mrpl14 Large ribosomal subunit protein uL14m in Danio rerio

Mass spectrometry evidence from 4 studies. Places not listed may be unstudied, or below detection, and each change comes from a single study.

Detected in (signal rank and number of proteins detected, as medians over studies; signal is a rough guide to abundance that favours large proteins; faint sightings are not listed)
ventricle	#2500 of 5000 (1 study)
embryo	#3200 of 7700 (1 study)
atrium	#3000 of 5300 (1 study)
larval trunk	#3700 of 5700 (1 study)

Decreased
zebrafish PAC2 embryonic cell line cultured cells; day 18 (early stationary phase) vs day 7 (mid-exponential phase): 2.1× (n=3)